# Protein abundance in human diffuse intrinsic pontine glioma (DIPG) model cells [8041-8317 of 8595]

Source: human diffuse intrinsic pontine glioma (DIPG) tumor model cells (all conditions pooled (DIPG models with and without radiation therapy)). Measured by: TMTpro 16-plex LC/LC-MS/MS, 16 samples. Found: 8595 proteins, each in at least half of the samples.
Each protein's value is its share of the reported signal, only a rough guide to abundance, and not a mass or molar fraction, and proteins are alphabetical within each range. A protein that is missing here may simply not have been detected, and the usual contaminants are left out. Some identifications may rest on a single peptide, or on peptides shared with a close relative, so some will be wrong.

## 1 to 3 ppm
gene,protein_name
A0A0J9YYD9,Tudor domain-containing protein
A0A384NQ31,Epididymis secretory sperm binding protein
ABCA1,Phospholipid-transporting ATPase ABCA1
AGGF1,Angiogenic factor with G patch and FHA domains 1
AKAP5,A-kinase anchor protein 5
AKNA,Microtubule organization protein AKNA
ALS2,Alsin
ANGEL1,Protein angel homolog 1
ANKRD46,Ankyrin repeat domain-containing protein 46
ANTXR2,Anthrax toxin receptor 2
AP5Z1,AP-5 complex subunit zeta-1
APOBEC3G,DNA dC->dU-editing enzyme APOBEC-3G
AR,Androgen receptor
ARMC5,Armadillo repeat-containing protein 5
ASXL1,Polycomb group protein ASXL1
AXL,Tyrosine-protein kinase receptor UFO
B4DNH3,"cDNA FLJ57404, highly similar to Prolyl 3-hydroxylase 3"
B4DZA9,"cDNA FLJ55800, highly similar to Suppression of tumorigenicity 5"
BAIAP2L1,BAR/IMD domain-containing adapter protein 2-like 1
BBS7,BBSome complex member BBS7
BMP2K,BMP-2-inducible protein kinase
BMPR1A,Bone morphogenetic protein receptor type-1A
BRAP,BRCA1-associated protein
BRSK2,Serine/threonine-protein kinase BRSK2
BRWD3,Bromodomain and WD repeat-containing protein 3
BTBD2,BTB/POZ domain-containing protein 2
C17orf100,Uncharacterized protein C17orf100
C1orf167,Uncharacterized protein C1orf167
C1QL1,C1q-related factor
C2CD3,C2 domain-containing protein 3
CACHD1,VWFA and cache domain-containing protein 1
CAPN15,Calpain-15
CASP8AP2,CASP8-associated protein 2
CASTOR1,Cytosolic arginine sensor for mTORC1 subunit 1
CAV2,Caveolin-2
CBLB,E3 ubiquitin-protein ligase CBL-B
CCDC77,Coiled-coil domain-containing protein 77
CCDC83,Coiled-coil domain-containing protein 83
CCND3,G1/S-specific cyclin-D3
CDK19,Cyclin-dependent kinase 19
CELSR1,Cadherin EGF LAG seven-pass G-type receptor 1
CENPS,Centromere protein S
CEP20,Centrosomal protein 20
CEP76,Centrosomal protein of 76 kDa
CFI,Complement factor I
CIBAR1,CBY1-interacting BAR domain-containing protein 1
CLEC3B,Tetranectin
CLIP3,CAP-Gly domain-containing linker protein 3
CLK1,Dual specificity protein kinase CLK1
CLOCK,Circadian locomoter output cycles protein kaput
CLYBL,"Citramalyl-CoA lyase, mitochondrial"
COBL,Protein cordon-bleu
COL15A1,Collagen alpha-1(XV) chain
CPLX3,Complexin-3
CRTAC1,Cartilage acidic protein 1
CTSO,Cathepsin O
CUBN,Cubilin
CYB5R4,Cytochrome b5 reductase 4
CYP2U1,Cytochrome P450 2U1
DCAF15,DDB1- and CUL4-associated factor 15
DCUN1D3,DCN1-like protein 3
DDO,D-aspartate oxidase
DDX43,Probable ATP-dependent RNA helicase DDX43
DDX60L,Probable ATP-dependent RNA helicase DDX60-like
DGKH,Diacylglycerol kinase eta
DGKQ,Diacylglycerol kinase theta
DNAJB9,DnaJ homolog subfamily B member 9
DNAJC12,DnaJ homolog subfamily C member 12
DOCK5,Dedicator of cytokinesis protein 5
DONSON,Protein downstream neighbor of Son
DYNC2I2,Cytoplasmic dynein 2 intermediate chain 2
EFNA5,Ephrin-A5
EFNB2,Ephrin-B2
EPHA7,Ephrin type-A receptor 7
EPS8L2,Epidermal growth factor receptor kinase substrate 8-like protein 2
ESCO1,N-acetyltransferase ESCO1
FAAH,Fatty-acid amide hydrolase 1
FAM110A,Protein FAM110A
FAM184A,Protein FAM184A
FAM204A,Protein FAM204A
FANCA,Fanconi anemia group A protein
FBXW5,F-box/WD repeat-containing protein 5
FEM1A,Protein fem-1 homolog A
FGD3,"FYVE, RhoGEF and PH domain-containing protein 3"
FOSL1,Fos-related antigen 1
FOXC2,Forkhead box protein C2
FRMD6,FERM domain-containing protein 6
FXYD6,FXYD domain-containing ion transport regulator 6
GABPB2,GA-binding protein subunit beta-2
GDE1,Glycerophosphodiester phosphodiesterase 1
GEN1,Flap endonuclease GEN homolog 1
GFOD2,Glucose-fructose oxidoreductase domain-containing protein 2
GGACT,Gamma-glutamylaminecyclotransferase
GID4,Glucose-induced degradation protein 4 homolog
GNPTG,N-acetylglucosamine-1-phosphotransferase subunit gamma
GOLPH3L,Golgi phosphoprotein 3-like
GPANK1,G patch domain and ankyrin repeat-containing protein 1
GPBP1,Vasculin
GPRIN3,G protein-regulated inducer of neurite outgrowth 3
GSTZ1,Maleylacetoacetate isomerase
HAGHL,Hydroxyacylglutathione hydrolase-like protein
HDHD3,Haloacid dehalogenase-like hydrolase domain-containing protein 3
HELB,DNA helicase B
HEMK2,Methyltransferase HEMK2
HID1,Protein HID1
HPS1,BLOC-3 complex member HPS1
HSPB6,Heat shock protein beta-6
HTATIP2,Protein HTATIP2
IER3IP1,Immediate early response 3-interacting protein 1
IFT88,Intraflagellar transport protein 88 homolog
IGFN1,Immunoglobulin-like and fibronectin type III domain-containing protein 1
INSR,Insulin receptor
ITGA1,Integrin alpha-1
ITPKA,Inositol-trisphosphate 3-kinase A
J3QRE1,Nonsense-mediated mRNA decay factor SMG8
JOSD2,Josephin-2
JUP,Junction plakoglobin
KANK3,KN motif and ankyrin repeat domain-containing protein 3
KAT2A,Histone acetyltransferase KAT2A
KATNIP,Katanin-interacting protein
KBTBD11,Kelch repeat and BTB domain-containing protein 11
KIAA0753,Protein moonraker
KIAA1549L,UPF0606 protein KIAA1549L
KLF12,Krueppel-like factor 12
KLHL8,Kelch-like protein 8
L1RE1,LINE-1 retrotransposable element ORF1 protein
LEF1,Lymphoid enhancer-binding factor 1
LMBRD2,G-protein coupled receptor-associated protein LMBRD2
LONRF2,LON peptidase N-terminal domain and RING finger protein 2
LRRC4,Leucine-rich repeat-containing protein 4
LRRC8C,Volume-regulated anion channel subunit LRRC8C
LXN,Latexin
MACIR,Macrophage immunometabolism regulator
MAP3K11,Mitogen-activated protein kinase kinase kinase 11
MBTD1,MBT domain-containing protein 1
MECOM,Histone-lysine N-methyltransferase MECOM
METTL9,Protein-L-histidine N-pros-methyltransferase
MFSD5,Molybdate-anion transporter
MGAT1,"Alpha-1,3-mannosyl-glycoprotein 2-beta-N-acetylglucosaminyltransferase"
MINDY1,Ubiquitin carboxyl-terminal hydrolase MINDY-1
MINDY3,Ubiquitin carboxyl-terminal hydrolase MINDY-3
MKRN1,E3 ubiquitin-protein ligase makorin-1
MLKL,Mixed lineage kinase domain-like protein
MLLT6,Protein AF-17
MOSPD1,Motile sperm domain-containing protein 1
MRFAP1L2,MORF4 family associated protein 1 like 2
MRPL54,Large ribosomal subunit protein mL54
MTFR1L,Mitochondrial fission regulator 1-like
MTRR,Methionine synthase reductase
NAA38,"N-alpha-acetyltransferase 38, NatC auxiliary subunit"
NBPF10,NBPF family member NBPF10
NDN,Necdin
NEXMIF,Neurite extension and migration factor
NFAT5,Nuclear factor of activated T-cells 5
NLRX1,NLR family member X1
NMNAT3,Nicotinamide/nicotinic acid mononucleotide adenylyltransferase 3
NPEPL1,Probable aminopeptidase NPEPL1
NRDE2,Nuclear exosome regulator NRDE2
OCC1,Overexpressed in colon carcinoma 1 protein
OCLN,Occludin
OTUD3,OTU domain-containing protein 3
PACC1,Proton-activated chloride channel
PAFAH2,"Platelet-activating factor acetylhydrolase 2, cytoplasmic"
PARP12,Protein mono-ADP-ribosyltransferase PARP12
PARP2,Poly [ADP-ribose] polymerase 2
PARP8,Protein mono-ADP-ribosyltransferase PARP8
PDE11A,"Dual 3',5'-cyclic-AMP and -GMP phosphodiesterase 11A"
PLCL2,Inactive phospholipase C-like protein 2
PLEKHH2,Pleckstrin homology domain-containing family H member 2
PLPP6,Polyisoprenoid diphosphate/phosphate phosphohydrolase PLPP6
PLTP,Phospholipid transfer protein
POLGARF,POLG alternative reading frame
POMT2,Protein O-mannosyl-transferase 2
POU6F1,"POU domain, class 6, transcription factor 1"
PPCDC,Phosphopantothenoylcysteine decarboxylase
PPP1R1C,Protein phosphatase 1 regulatory subunit 1C
PRAG1,Inactive tyrosine-protein kinase PRAG1
PRKCI,Protein kinase C iota type
PTGS1,Prostaglandin G/H synthase 1
PTOV1,Prostate tumor-overexpressed gene 1 protein
PTPRM,Receptor-type tyrosine-protein phosphatase mu
PTRH1,Peptidyl-tRNA hydrolase
PTRH2,"Peptidyl-tRNA hydrolase 2, mitochondrial"
PWWP2A,PWWP domain-containing protein 2A
Q86VU2,Non-specific serine/threonine protein kinase
RASAL1,RasGAP-activating-like protein 1
RBL2,Retinoblastoma-like protein 2
RFX2,DNA-binding protein RFX2
RNF130,E3 ubiquitin-protein ligase RNF130
RNF149,E3 ubiquitin-protein ligase RNF149
RNF150,RING finger protein 150
RNF166,E3 ubiquitin-protein ligase RNF166
RNFT2,E3 ubiquitin-protein ligase RNFT2
RPGRIP1L,Protein fantom
RPUSD4,"Pseudouridylate synthase RPUSD4, mitochondrial"
RTN4RL2,Reticulon-4 receptor-like 2
RUNX2,Runt-related transcription factor 2
S100PBP,S100P-binding protein
SCMH1,Polycomb protein SCMH1
SDC1,Syndecan-1
SELENOM,Selenoprotein M
SETD1B,Histone-lysine N-methyltransferase SETD1B
SHANK2,SH3 and multiple ankyrin repeat domains protein 2
SHROOM3,Protein Shroom3
SIDT2,SID1 transmembrane family member 2
SIK2,Serine/threonine-protein kinase SIK2
SIRT7,NAD-dependent protein deacetylase sirtuin-7
SLC20A1,Sodium-dependent phosphate transporter 1
SLC22A17,Solute carrier family 22 member 17
SLC22A23,Solute carrier family 22 member 23
SLC26A6,Solute carrier family 26 member 6
SLC30A6,Zinc transporter 6
SLC30A7,Zinc transporter 7
SLC35A5,UDP-sugar transporter protein SLC35A5
SLITRK5,SLIT and NTRK-like protein 5
SLX4IP,Protein SLX4IP
SMN1,Survival motor neuron protein
SMOC1,SPARC-related modular calcium-binding protein 1
SNAPC1,snRNA-activating protein complex subunit 1
SNAPC3,snRNA-activating protein complex subunit 3
SNX25,Sorting nexin-25
SPAG1,Sperm-associated antigen 1
SPIN2B,Spindlin-2B
SPRED3,"Sprouty-related, EVH1 domain-containing protein 3"
SSH2,Protein phosphatase Slingshot homolog 2
SSH3,Protein phosphatase Slingshot homolog 3
STK25,Serine/threonine-protein kinase 25
STRADB,STE20-related kinase adapter protein beta
STXBP5L,Syntaxin-binding protein 5-like
SYCP1,Synaptonemal complex protein 1
SYNGAP1,Ras/Rap GTPase-activating protein SynGAP
TAF11,Transcription initiation factor TFIID subunit 11
TAF3,Transcription initiation factor TFIID subunit 3
TBC1D16,TBC1 domain family member 16
TBC1D2,TBC1 domain family member 2A
TBC1D7,TBC1 domain family member 7
TCEANC2,Transcription elongation factor A N-terminal and central domain-containing protein 2
TET2,Methylcytosine dioxygenase TET2
THNSL2,Threonine synthase-like 2
TICRR,Treslin
TMEM168,Transmembrane protein 168
TMEM259,Membralin
TNFRSF1A,Tumor necrosis factor receptor superfamily member 1A
TNK2,Activated CDC42 kinase 1
TOB2,Protein Tob2
TPCN1,Two pore channel protein 1
TRAF3IP2,E3 ubiquitin ligase TRAF3IP2
TRIM14,Tripartite motif-containing protein 14
TRIM34,E3 ubiquitin-protein ligase TRIM34
TRIM6-TRIM34,RING-type E3 ubiquitin transferase
TRIM7,E3 ubiquitin-protein ligase TRIM7
TRMT10A,tRNA methyltransferase 10 homolog A
TSPAN7,Tetraspanin-7
TSPYL1,Testis-specific Y-encoded-like protein 1
TTBK2,Tau-tubulin kinase 2
TTC31,Tetratricopeptide repeat protein 31
TTC9,Tetratricopeptide repeat protein 9A
TXNDC15,Thioredoxin domain-containing protein 15
UMAD1,UBAP1-MVB12-associated (UMA)-domain containing protein 1
USP54,Ubiquitin carboxyl-terminal hydrolase 54
VASN,Vasorin
VKORC1L1,Vitamin-K-epoxide reductase (warfarin-sensitive)
VPS37C,Vacuolar protein sorting-associated protein 37C
WDFY2,WD repeat and FYVE domain-containing protein 2
ZBED6,Zinc finger BED domain-containing protein 6
ZC3H3,Zinc finger CCCH domain-containing protein 3
ZER1,Protein zer-1 homolog
ZFHX4,Zinc finger homeobox protein 4
ZKSCAN4,Zinc finger protein with KRAB and SCAN domains 4
ZNF189,Zinc finger protein 189
ZNF286B,Putative zinc finger protein 286B
ZNF654,Zinc finger protein 654
ZNF7,Zinc finger protein 7
ZNF703,Zinc finger protein 703
ZNF771,Zinc finger protein 771
ZNF808,Zinc finger protein 808
ZRSR2P1,U2 small nuclear ribonucleoprotein auxiliary factor 35 kDa subunit-related protein 1